Title: TWNK, SF4 helicase domain-containing protein in Sus scrofa [A0A4X1U2S5]

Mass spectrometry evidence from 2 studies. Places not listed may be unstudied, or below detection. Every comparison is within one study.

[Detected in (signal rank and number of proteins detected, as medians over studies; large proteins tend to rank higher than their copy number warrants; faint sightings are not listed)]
- anterior pituitary cells; #2300 of 6400 (1 study)

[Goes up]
- backfat of Ningxiang barrow pigs | 240 days vs 60 days of age | 1.5x (n=3)
- backfat of Ningxiang barrow pigs | 360 days vs 60 days of age | 1.6x (n=3)